# COA8 Cytochrome c oxidase assembly factor 8, Homo sapiens

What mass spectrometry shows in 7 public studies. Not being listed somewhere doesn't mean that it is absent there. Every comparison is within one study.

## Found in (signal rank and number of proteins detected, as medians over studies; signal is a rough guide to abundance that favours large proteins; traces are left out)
K562 cells; #4600 of 6900 (1 study)
1321N1 cells; #7500 of 11000 (1 study)

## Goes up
MERS-CoV infection (24 h) vs mock — human Huh7 hepatoma cells — 1.5-fold (n=3)
rosiglitazone vs DMSO (8 days) — in vitro differentiated human SGBS adipocytes — 1.9-fold (n=3)

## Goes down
long-term estrogen-deprived (LTED) cells in their own estrogen-free medium vs parental cells in normal medium — human MCF7 breast cancer cells — 2.1-fold (n=3)
long-term estrogen deprivation vs parental regular medium — human MCF7 breast cancer cells — 3.5-fold (n=3)
10 µM TBBPA vs DMSO (8 days) — in vitro differentiated human SGBS adipocytes — 2.2-fold (n=4)

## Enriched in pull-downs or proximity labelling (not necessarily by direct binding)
IQGAP3 promoter region 2 DNA pull-down vs control pull-down — biotinylated DNA pull-downs from nuclear extracts of human glioblastoma stem cells — quantified only in promoter region 2 (n=2)